Sus scrofa ANKRD17 (Ankyrin repeat domain 17)

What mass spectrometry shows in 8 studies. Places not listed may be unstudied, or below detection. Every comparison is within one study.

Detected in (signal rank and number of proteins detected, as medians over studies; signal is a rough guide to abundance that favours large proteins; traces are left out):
• granulosa cells  rank 1100 of 4300 (1 study)
• pancreatic ductal organoids  rank 1800 of 8300 (1 study)
• longissimus dorsi muscle  rank 2700 of 5100 (1 study)
• left atrium  rank 3100 of 5200 (1 study)
• right ventricle  rank 3100 of 5000 (1 study)
• right atrium  rank 3100 of 5200 (1 study)
• left ventricle  rank 3100 of 5000 (1 study)
• lung  rank 3400 of 6100 (1 study)
• pancreas  rank 3800 of 6500 (2 studies, 3500 to 4100)
• pituitary gland  rank 4500 of 6400 (1 study)

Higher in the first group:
• longissimus dorsi muscle of large-body Lijiang pigs | 6 months vs 0 months old, large-body Lijiang pigs | 35-fold (n=3)
• longissimus dorsi muscle of small-body Lijiang pigs | 6 months vs 0 months old, small-body Lijiang pigs | 19-fold (n=3)